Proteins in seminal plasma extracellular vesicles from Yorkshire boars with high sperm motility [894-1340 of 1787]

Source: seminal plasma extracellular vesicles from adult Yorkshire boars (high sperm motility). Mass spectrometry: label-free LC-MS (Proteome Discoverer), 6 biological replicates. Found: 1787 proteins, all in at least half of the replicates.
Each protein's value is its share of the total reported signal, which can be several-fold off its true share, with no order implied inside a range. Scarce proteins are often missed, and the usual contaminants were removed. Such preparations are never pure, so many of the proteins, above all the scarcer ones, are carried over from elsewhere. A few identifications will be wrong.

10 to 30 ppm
Gene	Protein id	Name
A0A287ACS9	A0A287ACS9	Guanine nucleotide-binding protein subunit gamma
A0A287AQ53	A0A287AQ53	ATP binding cassette subfamily A member 15
A0A287ATC1	A0A287ATC1	Uncharacterized protein
A0A287AYR7	A0A287AYR7	Beta-defensin 109-like
A9X6R4	A9X6R4	Integrin beta
ACPP	F1SPF0	acid phosphatase
ACSBG2	F1SBT8	Uncharacterized protein
ACYP1	J9JIK5	Acylphosphatase
ADCY7	A0A286ZT06	Adenylate cyclase
APH1A	A0A287B0C6	Aph-1 homolog A, gamma-secretase subunit
APOA1BP	F1RP34	NAD(P)H-hydrate epimerase
APOR	Q03472	Apolipoprotein R
ARAF	O19004	Serine/threonine-protein kinase A-Raf
ARPC3	B5APU8	Actin-related protein 2/3 complex subunit 3
ASC	K7GQI7	Apoptosis-associated speck-like protein containing a CARD
ATP6V1G1	A0A287B7T5	V-type proton ATPase subunit G
B0LXF7	B0LXF7	Aprotinin
B3GNT7	A0A287BKI9	Hexosyltransferase
BAG3	F1S415	BCL2 associated athanogene 3
BANF1	F1RU33	Uncharacterized protein
BHMT	A0A286ZMA6	Betaine--homocysteine S-methyltransferase 1
BIN1	A0A287AVP0	Bridging integrator 1
BOLA2B	A0A287BAB5	BolA-like protein 2
BPNT1	F1S9K3	3'(2'), 5'-bisphosphate nucleotidase 1
BSPRY	I3LPW1	B-box and SPRY domain containing
C12orf75	A0A287APY4	Chromosome 12 open reading frame 75
C1orf116	A0A287AN31	Chromosome 1 open reading frame 116
C1orf123	F1S765	Chromosome 1 open reading frame 123
CAB39L	F1RK18	Calcium binding protein 39 like
CARKD	I3LS60	ATP-dependent (S)-NAD(P)H-hydrate dehydratase
CARMIL1	A0A287BNK8	Capping protein regulator and myosin 1 linker 1
CAST	B5L0Y6	Calpastatin
CBL	A0A286ZQE1	Cbl proto-oncogene
CC2D1A	F1SD63	Coiled-coil and C2 domain containing 1A
CCM2	A0A287ABS0	CCM2 scaffold protein
CCS	A0A287BE23	Superoxide dismutase
CCT2	D0G0C8	Chaperonin containing TCP1 subunit 2
CCT4	F1SQN1	T-complex protein 1 subunit delta
CCT6A	I3L9J4	Uncharacterized protein
CDC37	Q684M6	CDC37 cell division cycle 37 protein
CDV3	I3LUE6	CDV3 homolog
CEACAM1	A0A286ZYT5	Uncharacterized protein
CES5A	A0A286ZX86	Carboxylic ester hydrolase
COMT	F1RHN3	Catechol O-methyltransferase
CPNE1	B8XSK0	Copine I
CSAD	F1SGE5	Cysteine sulfinic acid decarboxylase
CSRP1	I3LL97	Cysteine and glycine rich protein 1
CTSC	F1STR1	Cathepsin C
CTSD	A0A286ZX26	Cathepsin D
CUL3	A0A287A2J9	Cullin 3
DEFB1	Q6R953	Beta-defensin 1
DENR	F1REW9	Density-regulated protein
DNAJA2	F1RP05	DnaJ heat shock protein family (Hsp40) member A2
DNAJA4	A0A287AI67	Uncharacterized protein
DTD2	I3LU71	D-tyrosyl-tRNA deacylase 2 (putative)
ECHDC1	F1S2X3	Ethylmalonyl-CoA decarboxylase 1
EFHD2	F1SUW3	EF-hand domain family member D2
EIF1	F2Z553	Eukaryotic translation initiation factor 1
EIF4A2	A0A286ZJC3	Eukaryotic translation initiation factor 4A2
EPB41L4A	I3LA05	Erythrocyte membrane protein band 4.1 like 4A
EXOC7	A0A287A9P7	Exocyst complex component 7
EXOC8	A0A287AA07	Exocyst complex component 8
F1SI89	F1SI89	Uncharacterized protein
FBLN1	F1SM61	Fibulin-1
FBXL20	F1RWL1	F-box and leucine rich repeat protein 20
GALNS	Q8WNQ7	N-acetylgalactosamine-6-sulfatase
GGCT	F1SII1	Uncharacterized protein
GIPC1	A0A287AQ17	GIPC PDZ domain containing family member 1
GNG10	A0A287A462	Guanine nucleotide-binding protein subunit gamma
GOLGA7	I3LIB6	Golgin A7
HARS	F1RGD9	Histidyl-tRNA synthetase
HDDC2	F1S2V3	HD domain containing 2
HINT3	F1S2W6	Histidine triad nucleotide binding protein 3
HMGCS1	F1SMG8	3-hydroxy-3-methylglutaryl coenzyme A synthase
HP	Q8SPS7	Haptoglobin
HPN	I3L6R5	Hepsin
HSPA13	F1SK58	Heat shock protein family A (Hsp70) member 13
HSPA4L	A0A286ZIK8	Heat shock protein family A (Hsp70) member 4 like
IFI30	B3SP85	Gamma-interferon-inducible-lysosomal thiol reductase
ITCH	A0A286ZL14	E3 ubiquitin-protein ligase
Jak1	O62756	Tyrosine-protein kinase
Jup	Q8WNW3	Junction plakoglobin
KLHL10	A0A287BE53	Kelch like family member 10
KRT7	A0A287ASI0	Keratin 7
LAMP-1	Q5K4G2	Lysosome-associated membrane glycoprotein 1
LANCL2	A0A287AQ33	LanC like 2
LCN8	A0A287BM88	Lipocalin 8
LHFPL2	F1S2F5	LHFPL tetraspan subfamily member 2
LOC100521998	F1S7V3	MHC class I-like antigen recognition-like domain-containing protein
LOC102158372	F1RRQ6	LRRC37A/B like protein 1 C-terminal domain-containing protein
LYPLA1	F1RSG9	Uncharacterized protein
MACROD1	A0A287BDZ2	Uncharacterized protein
MICALL1	A0A287A7W9	MICAL like 1
MIEN1	F1RX93	Migration and invasion enhancer 1
MPDZ	A0A286ZMG0	Multiple PDZ domain crumbs cell polarity complex component
MTURN	A0A286ZWP7	Maturin, neural progenitor differentiation regulator homolog
MUC5AC	A0A287ANG4	Uncharacterized protein
MVB12B	A0A287AAQ1	Multivesicular body subunit 12B
MVP	I3LQ79	Major vault protein
MYH9	F1SKJ1	Myosin heavy chain 9
NF2	A0A287A495	Neurofibromin 2
NHSL3	A0A287BIC6	NHS like 3
NRAS	Q2MJK3	GTPase NRas
NUTF2	F1S2K3	Uncharacterized protein
OAS1	Q29599	2'-5'-oligoadenylate synthase 1
OLA1	K9IVP8	Obg-like ATPase 1
OSTF1	Q8MJ49	Osteoclast-stimulating factor 1
PAFAH1B3	F1RGI2	Platelet activating factor acetylhydrolase 1b catalytic subunit 3
PARD6B	A5GHK8	Par-6 partitioning defective 6 homolog beta (C. elegans)
PFDN1	A0A287BED1	Prefoldin subunit 1
PFDN2	F1S192	Prefoldin subunit 2
PI4KA	F1RKY3	Phosphatidylinositol 4-kinase alpha
PITPNA	I3LRS8	Phosphatidylinositol transfer protein alpha
PLPP1	P60588	Phospholipid phosphatase 1
PPID	F1RTY6	Peptidylprolyl isomerase D
PPP1R7	A0A287AZ47	Uncharacterized protein
PPT1	A0A287AYH9	Palmitoyl-protein thioesterase 1
PRRT1B	A0A287ADX3	Proline rich transmembrane protein 1B
PSENEN	A0A287AUA7	Presenilin enhancer, gamma-secretase subunit
PSMA4	A0A287BIV4	Proteasome subunit alpha type
PSMA7	A0A287AT18	Proteasome subunit alpha type
PSMD5	I3L9N5	Proteasome 26S subunit, non-ATPase 5
PTGR2	F1S3H7	Uncharacterized protein
PTPN6	A0A286ZXH2	Tyrosine-protein phosphatase non-receptor type
PTTG1IP	A0A287ATT9	PTTG1 interacting protein
PZP	A0A287BN06	Uncharacterized protein
RAB9A	F1SRI1	RAB9A, member RAS oncogene family
RAD23B	F1SP32	Uncharacterized protein
RAP1GDS1	I3LQI9	Rap1 GTPase-GDP dissociation stimulator 1
RBBP9	F1SBH3	RB binding protein 9, serine hydrolase
RHOBTB3	I3LJ10	Rho related BTB domain containing 3
RHPN2	I3LRU1	Rhophilin Rho GTPase binding protein 2
RNASET2	A0A287ALP1	Ribonuclease T2
SBDS	F1RJJ3	Uncharacterized protein
SCRN1	A0A287BNY2	Secernin 1
SLC24A2	A0A287AZT4	Solute carrier family 24 member 2
SLC34A2	F1S5A6	Solute carrier family 34 member 2
SLCO4C1	F1RN62	Solute carrier organic anion transporter family member
SNAP29	F1RKY1	Synaptosome associated protein 29
SNF8	I3L6X7	Vacuolar-sorting protein SNF8
SNX2	A0A286ZUZ1	Sorting nexin 2
SPAST	Q719N1	Spastin
SPINK14	A0A287AHA2	Serine peptidase inhibitor, Kazal type 14 (putative)
SPINK2	A0A287BEN1	Uncharacterized protein
SPPL2A	F1RYM5	Signal peptide peptidase like 2A
STAT1	A0A287BNK4	Signal transducer and activator of transcription
STK16	F1SR81	Serine/threonine kinase 16
SULT2B1	I3LRP8	Sulfotransferase
SYTL4	F1S1M2	Synaptotagmin like 4
TAOK3	F1RKG9	TAO kinase 3
TBCD	F1RZZ1	Uncharacterized protein
TCEA3	A0A286ZMS7	Transcription elongation factor A3
TCP1	A0A287AJY2	Uncharacterized protein
TMED7	A0A286ZPD7	Uncharacterized protein
TMEM238	A0A287BCQ2	Transmembrane protein 238
TNFRSF6	Q56VC2	FAS-associated death domain protein
TOM1L2	A0A287BAN7	Target of myb1 like 2 membrane trafficking protein
TSPAN14	F1SEQ6	Tetraspanin
TXNDC17	A0A286ZZM7	Thioredoxin domain containing 17
UBE2M	A0A287BNE4	Ubiquitin conjugating enzyme E2 M
UBE2Z	I3LSU8	Ubiquitin conjugating enzyme E2 Z
UFC1	F2Z530	Ubiquitin-fold modifier-conjugating enzyme 1
UGP2	F1SIX3	UTP--glucose-1-phosphate uridylyltransferase
UPK3A	A0A287AEW0	Uroplakin 3A
UPP1	I3LSZ5	Uridine phosphorylase
WARS	F1SAP4	Tryptophanyl-tRNA synthetase
WDR13	I3LPL0	WD repeat domain 13
WIPF2	F1RXC5	WAS/WASL interacting protein family member 2

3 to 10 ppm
Symbol	Protein id	Protein
A0A286ZQA4	A0A286ZQA4	Uncharacterized protein
A0A286ZRQ7	A0A286ZRQ7	Uncharacterized protein
A0A287ABS9	A0A287ABS9	Uncharacterized protein
A0A287AJH3	A0A287AJH3	Uncharacterized protein
A0A287ARG2	A0A287ARG2	UBC core domain-containing protein
A0A287B5G0	A0A287B5G0	Ig-like domain-containing protein
AAMDC	A0A286ZXA4	Uncharacterized protein
ABRACL	F1S6Z3	Uncharacterized protein
ACRBP	Q29016	Acrosin-binding protein
ACTN1	I3LLY3	Uncharacterized protein
ADAM10	O77633	Disintegrin and metalloproteinase domain-containing protein 10
ADAM29	F1RJ17	ADAM metallopeptidase domain 29
ADAM30	F1SB05	ADAM metallopeptidase domain 30
ADGB	F1S747	Uncharacterized protein
ADGRE5	K7GLS7	Adhesion G protein-coupled receptor E5
ADGRL2	F1SAG0	Adhesion G protein-coupled receptor L2
ADSS2	A4Z6H1	Adenylosuccinate synthetase isozyme 2
AKR7A2	F1SUP1	Uncharacterized protein
ALAD	A0A287BGW4	Delta-aminolevulinic acid dehydratase
ANXA13	A0A287A080	Annexin
AP1B1	A0A287B5G9	AP complex subunit beta
AP2A2	K9J6K8	AP-2 complex subunit alpha
AP2M1	A0A286ZU22	Adaptor related protein complex 2 subunit mu 1
APOC2	D3Y264	Apolipoprotein C-II
AQP2	I3LH92	Aquaporin 2
ARHGAP12	A0A287BJX3	Rho GTPase activating protein 12
ARL13B	I3LE42	Uncharacterized protein
ARL4C	A0A286ZR59	Uncharacterized protein
ARL6	I3LJG1	ADP ribosylation factor like GTPase 6
ARPC5L	B5APV1	Actin-related protein 2/3 complex subunit 5
AS-A	Q8WNR3	Arylsulfatase A
ASL	F1RJH8	Argininosuccinate lyase
ATP1B1	P05027	Sodium/potassium-transporting ATPase subunit beta-1
ATP6V0A1	A0A287BB51	V-type proton ATPase subunit a
ATP6V0D1	F2Z5H6	V-type proton ATPase subunit
ATP6V1H	Q9TVC1	V-type proton ATPase subunit H
AZU1	P80015	Azurocidin
BCHE	A0A287AX20	Cholinesterase
BST1	K7GN83	Bone marrow stromal cell antigen 1
BST2	A0A287A9J8	Uncharacterized protein
BTD	F1RS82	Biotinidase
BZW1	F1SI55	Basic leucine zipper and W2 domain-containing protein 1
C11orf54	F1STK8	Chromosome 11 open reading frame 54
C1R	A0A287BFU6	Complement C1r
C7H6orf31	A5A8Z9	Chromosome 7 open reading frame, human C6orf31
C9orf64	A0A286ZQB1	Queuosine salvage protein
CARHSP1	I3LCU9	Calcium regulated heat stable protein 1
CCT5	I3LR32	T-complex protein 1 subunit epsilon
CD38	F1S5D9	Uncharacterized protein
CD44	K7GND9	CD44 molecule (Indian blood group)
CD81	A7WLI1	Tetraspanin
CHI3L1	A0A287BKG2	Chitinase-3-like protein 1
CHMP4C	A0A286ZTW3	Charged multivesicular body protein 4C
CMPK2	F1S9L3	Cytidine/uridine monophosphate kinase 2
CNBP	A0A287B975	CCHC-type zinc finger nucleic acid binding protein
COASY	Q8MIR4	Bifunctional coenzyme A synthase
COBLL1	A0A286ZK31	Cordon-bleu WH2 repeat protein like 1
COTL1	A0A287AJU1	Coactosin like F-actin binding protein 1
CRABP2	F1RHI8	Uncharacterized protein
CREG1	F1S268	Cellular repressor of E1A stimulated genes 1
CRKL	F1RKX9	CRK like proto-oncogene, adaptor protein
CSNK1A1	F2Z4Z4	Casein kinase I isoform alpha
CSNK2A1	F2Z5I5	Uncharacterized protein
CSNK2B	K7GKN1	Casein kinase II subunit beta
CST11	F1SAT2	Cystatin
CTDSP1	A0A287AGC6	CTD small phosphatase 1
CXADR	A0A287ALW2	Uncharacterized protein
CYB561	F1RRW2	Cytochrome b561
DDX19B	I3LC00	Uncharacterized protein
DPP3	F1RU52	Dipeptidyl peptidase 3
DYNLL2	F2Z536	Dynein light chain
EG627821	C7C1H9	Putative EG627821 protein
EIF2S3	I3LUM9	Eukaryotic translation initiation factor 2 subunit 3
ELOB	F1SUG4	Uncharacterized protein
ELOC	F2Z545	Elongin C
ENPP6	Q58D68	Glycerophosphocholine cholinephosphodiesterase ENPP6
ETF1	F2Z505	Eukaryotic translation termination factor 1
EVPL	F1RW07	Envoplakin
EXOC2	F1RXP8	Exocyst complex component 2
F1SNW5	F1SNW5	Peptidase S1 domain-containing protein
F8S329	F8S329	Env protein
FAM129A	K7GRN9	Niban apoptosis regulator 1
FAM189A2	A0A287A379	Family with sequence similarity 189 member A2
FAM3D	I3LS93	Family with sequence similarity 3 member D
FAM49B	A0A287BLQ0	Uncharacterized protein
FAM84B	F1RRR7	Family with sequence similarity 84 member B
FKBP1A	Q2VTP6	Peptidylprolyl isomerase
FKBP4	F1SK86	Peptidylprolyl isomerase
FN3KRP	F1RZZ3	Fructosamine 3 kinase related protein
FTL	F1RIP3	Ferritin
FUCA2	F1S715	Alpha-L-fucosidase
FURIN	A0A287BDX3	Furin, paired basic amino acid cleaving enzyme
GABARAP	F6Q665	Uncharacterized protein
GALE	A0A287A8P8	UDP-galactose-4-epimerase
GALK1	F1RVY7	Galactokinase 1
GANAB	A0A287B478	Neutral alpha-glucosidase AB
GAPDHS	F1RM74	Glyceraldehyde-3-phosphate dehydrogenase
GLA	A0A287B636	Alpha-galactosidase
GLTP	A0A286ZLH2	Glycolipid transfer protein
GMFB	I3L5V7	Glia maturation factor beta
GMPPA	A0A140TAL0	Mannose-1-phosphate guanyltransferase alpha
GNAI1	F1SB90	G protein subunit alpha i1
GNE	A0A287BHC3	Glucosamine (UDP-N-acetyl)-2-epimerase/N-acetylmannosamine kinase
GNPNAT1	F1SFE4	Uncharacterized protein
GOLPH3	M3V855	Golgi phosphoprotein 3 (Coat-protein)
GPA33	F1S253	Glycoprotein A33
GRB7	A0A287A650	Growth factor receptor bound protein 7
GSTZ1	K7GQV5	Glutathione S-transferase zeta 1
GUCD1	A0A287A1F7	Guanylyl cyclase domain containing 1
GUCY2C	P55204	Guanylyl cyclase C
H3-3A	Q71LE2	Histone H3.3
HBB	F1RII7	Hemoglobin subunit beta
HCAR2	A0A287AA85	Uncharacterized protein
HGS	M3UYX3	Hepatocyte growth factor-regulated tyrosine kinase substrate
HIP1	F1RKC0	Huntingtin interacting protein 1
HIST2H2AC	F2Z5L5	Histone H2A
HNRNPK	I3LQS0	Heterogeneous nuclear ribonucleoprotein K
HRG	F1SFI5	Uncharacterized protein
HSH2D	F1S9X9	Hematopoietic SH2 domain containing
HSPB6	F1RM62	Heat shock protein family B (small) member 6
HYI	F1S325	Putative hydroxypyruvate isomerase
IAH1	F1SA96	Isoamyl acetate hydrolyzing esterase 1 (putative)
IGBP1	K7GQ35	Uncharacterized protein
IL1R1	F1STG7	Interleukin 1 receptor type 1
ITGAV	A2RQD8	Alpha v integrin subunit variant
ITGB1	Q9GLP0	Integrin beta-1
ITGB1BP1	A0A286ZTB8	Integrin subunit beta 1 binding protein 1
KCNK1	F1RGV1	Potassium channel subfamily K member
KEL	F1SRT7	Kell metallo-endopeptidase (Kell blood group)
KIAA1211L	I3LTW7	KIAA1211 like
KPNB1	F1RWJ5	Importin subunit beta-1
LCN12	A0A287AN57	Uncharacterized protein
LCN2	F1RRX1	Lipocalin 2
LCN9	A0A287AE71	Lipocalin 9
LDHC	Q9TSX5	L-lactate dehydrogenase C chain
LIMS1	F1SU28	LIM and senescent cell antigen-like-containing domain protein
LIPE	F1RH80	Hormone-sensitive lipase
LOC100152566	A0A287A5Z0	N-acetyllactosaminide beta-1,6-N-acetylglucosaminyl-transferase
LOC100157017	A0A287BKR9	Uncharacterized protein
LOC100518097	A0A287BDE6	Uncharacterized protein
LOC100522130	A0A287AAP0	Fumarylacetoacetase-like C-terminal domain-containing protein
LOC100522404	I3LHU5	alkaline phosphatase
LOC100525542	F1RZL5	Uncharacterized protein
LOC110257570	A0A287ABA9	TRPM8 channel-associated factor 2 isoform X1
LOC110258345	A0A287BQ99	Uncharacterized protein
LRBA	A0A287AAK0	LPS responsive beige-like anchor protein
MRAS	I3LQN1	Muscle RAS oncogene homolog
MTAP	F1SNK3	S-methyl-5'-thioadenosine phosphorylase
MYO5A	Q4LE86	Myosin Va
NAGK	A0A287B759	N-acetylglucosamine kinase
NAGLU	A0A287A8R9	N-acetyl-alpha-glucosaminidase
NAPRT1	M3TYR7	Nicotinate phosphoribosyltransferase
NDRG2	A0A286ZIM7	NDRG family member 2
NIT1	A0A287A424	Nitrilase 1
NME1	A0A287AS29	Nucleoside diphosphate kinase
NPPC	P18104	C-type natriuretic peptide
NUDT5	F1RUP7	Nudix hydrolase 5
Oas2	Q56VQ1	2'-5' oligoadenylate synthetase 2
OCLN	F1SK31	Occludin
PAFAH1B1	F2Z521	Platelet-activating factor acetylhydrolase IB subunit alpha
PAG1	F1RXA1	Phosphoprotein membrane anchor with glycosphingolipid microdomains 1
PALM	Q2MJV8	Paralemmin-1
PAM	A0A287B135	Peptidylglycine alpha-amidating monooxygenase
PCBP2	A0A287BHL0	Poly(rC) binding protein 2
PCDHGC4	I3LAP4	Protocadherin gamma subfamily C, 4
PDPK1	A0A286ZV67	3-phosphoinositide dependent protein kinase 1
PDZD9	I3LN27	PDZ domain containing 9
PEPD	F1RNW4	Peptidase D
PEX19	A0A287AH91	Uncharacterized protein
PICALM	A0A286ZU42	Phosphatidylinositol binding clathrin assembly protein
PIN4	I3LBW5	Peptidyl-prolyl cis-trans isomerase
PIP4K2A	O13010	Phosphatidylinositol 5-phosphate 4-kinase type-2 alpha
PKHD1L1	F1S1H9	PKHD1 like 1
PKP3	A0A286ZNN1	Plakophilin 3
PLCD1	I3L7K2	Phosphoinositide phospholipase C
PLEKHF1	F1RNZ0	Pleckstrin homology and FYVE domain containing 1
PLEKHF2	A0A287ASA9	Pleckstrin homology and FYVE domain containing 2
PLOD2	A0A287A5M0	Procollagen-lysine,2-oxoglutarate 5-dioxygenase 2
PLXNB2	A0A287AUT1	Plexin B2
PODXL	F1SNF3	Uncharacterized protein
PPCS	F1SF93	Phosphopantothenoylcysteine synthetase
PPIH	F1SF95	Peptidyl-prolyl cis-trans isomerase
PPM1B	H9LB34	Protein phosphatase 1B magnesium-dependent beta isoform
PPP2CB	F1RX68	Serine/threonine-protein phosphatase
PPP2R5E	A0A287B3M4	Serine/threonine-protein phosphatase 2A 56 kDa regulatory subunit
PRKAA1	A0A286ZU99	Non-specific serine/threonine protein kinase
PRKCE	F1S5K7	Protein kinase C epsilon type
PRNP	A0A2C9F391	Major prion protein
PROM1	A0A287B1A8	Prominin 1
PRPSAP1	F1RWP0	Phosphoribosyl pyrophosphate synthetase associated protein 1
PRR15L	I3LNV1	Proline rich 15 like
PSMA8	F1SBA5	Proteasome subunit alpha type
PSMB3	A0A286ZN52	Proteasome subunit beta
PSMB4	A0A287B088	Proteasome subunit beta
PSMD2	A0A286ZLH1	26S proteasome non-ATPase regulatory subunit 2
PSMD9	A0A286ZLP7	Uncharacterized protein
PTP4A1	K9IWI1	Protein tyrosine phosphatase type IVA 1
PTPN11	A0A287AQB6	Tyrosine-protein phosphatase non-receptor type
PYCR3	A0A287A3W3	Pyrroline-5-carboxylate reductase
Q561J9	Q561J9	Dipeptidase
Q6PUJ3	Q6PUJ3	Interleukin-1
Q9TR67	Q9TR67	PI4 C2 alpha-protease inhibitor
RAB13	F1RFW5	Uncharacterized protein
RAB24	F1S3C2	RAB24, member RAS oncogene family
RAB27A	Q4LE85	Ras-related protein Rab-27A
RAB4B	F2Z507	Uncharacterized protein
RAB8B	F1S091	RAB8B, member RAS oncogene family
RABIF	F1S4M9	RAB interacting factor
RBKS	A0A287A7K4	Ribokinase
RIPOR1	F1S2J1	RHO family interacting cell polarization regulator 1
RNF114	Q6J1I8	E3 ubiquitin-protein ligase RNF114
RRAGC	F2Z5W0	Ras related GTP binding C
RTCB	Q19PY3	RNA-splicing ligase RtcB homolog
S100A11	P31950	Protein S100-A11
SAMHD1	I3LG77	SAM and HD domain containing deoxynucleoside triphosphate triphosphohydrolase 1
SCAMP5	F1SJ51	Secretory carrier-associated membrane protein
SCPEP1	F1RSC3	Carboxypeptidase
SEPHS2	A1YIZ1	Selenide, water dikinase 2
SEPT2	F1SIP0	Septin 2
SERPINI1	F1SH33	Serpin family I member 1
SGTA	F1S8G6	Small glutamine rich tetratricopeptide repeat containing alpha
SHANK2	I3LJ01	SH3 and multiple ankyrin repeat domains 2
SIRT2	I3L8A1	NAD-dependent protein deacetylase
SLA-12b	B6ICW0	SLA-12 histocompatibility antigen, class I
SLA-DQA1	F6PX46	Uncharacterized protein
slc15A2	A5A4L7	H+ coupled di/tri-peptide cotransporter 2
SLC44A1	K7GL05	Solute carrier family 44 member 1
SLC4A8	A0A286ZNG5	Anion exchange protein
SLC5A6	F1SED7	Solute carrier family 5 member 6
SLC7A4	F1RK99	Solute carrier family 7 member 4
SLFNL1	F1SF79	Schlafen like 1
SMPD1	F1RMN6	Sphingomyelin phosphodiesterase
SNRPD3	F2Z4Y0	Small nuclear ribonucleoprotein Sm D3
SNX12	A0A286ZKH8	Sorting nexin 12
SNX3	F1RT25	Sorting nexin 3
SORBS2	F1RZN9	Sorbin and SH3 domain-containing protein 2
SPHK1	F1RWP6	Sphingosine kinase 1
SPNS2	A0A286ZZV6	Sphingolipid transporter 2
SRGAP2	I3LUI3	Uncharacterized protein
STAT3	A0A2C9F3G4	Signal transducer and activator of transcription
STEAP2	F1S336	STEAP2 metalloreductase
STK39	I3LIX4	Serine/threonine kinase 39
STMN2	K7GMK4	Stathmin
STRADA	A0A287A131	STE20-related kinase adaptor alpha
STYK1	F1SQ45	Serine/threonine/tyrosine kinase 1
SUGT1	A0A286ZQC1	SGT1 homolog, MIS12 kinetochore complex assembly cochaperone
SUSD3	I3LCM6	Sushi domain containing 3
TACSTD2	F1S7A4	Tumor associated calcium signal transducer 2
TALDO1	A0A287BQ72	Transaldolase
TBC1D24	I3LS19	TBC1 domain family, member 24 tv2
TEX29	I3LLF8	Testis expressed 29
TFG	I3LNI2	TRK-fused gene
TGM2	F1SDX6	Transglutaminase 2
THOP1	F1S8G5	Thimet oligopeptidase
TJP2	A0A287BAI8	Uncharacterized protein
TLDC1	F1S5U8	TBC/LysM-associated domain containing 1
TMEM106B	A0A287B4J0	Transmembrane protein 106B
TMEM134	A0A287A0Y2	Transmembrane protein 134
TMEM159	A0A286ZMH3	Transmembrane protein 159
TMPRSS12	A0A286ZY84	Transmembrane serine protease 12
TOR1AIP2	I3LGV2	Uncharacterized protein
TPK1	F1SAD1	Thiamine pyrophosphokinase
TRAF7	I3LMJ3	TNF receptor associated factor 7
TRAPPC3	A0A287AWQ9	Trafficking protein particle complex subunit
TRIP10	I3LAS2	Thyroid hormone receptor interactor 10
TSPAN9	Q06AA5	Tetraspanin-9
UBE2K	Q06AB2	
UBTD1	F1S8Y1	Ubiquitin domain containing 1
UCHL3	F1RHF0	Ubiquitin carboxyl-terminal hydrolase
UEVLD	A0A287AW55	UEV and lactate/malate dehyrogenase domains
VBP1	K7GNY9	Prefoldin subunit 3
VPS25	A0A287AAM6	Vacuolar protein sorting 25 homolog
VPS35	I3LBB2	Vacuolar protein sorting-associated protein 35
VTN	P48819	Vitronectin
WASL	A0A287ATX4	Wiskott-Aldrich syndrome like
WDR48	F2Z5V5	WD repeat domain 48
XPO1	A0A287BHC9	Exportin 1
YAP1	A0A287AIA3	Yes associated protein 1
ZDHHC20	A0A287AV96	Palmitoyltransferase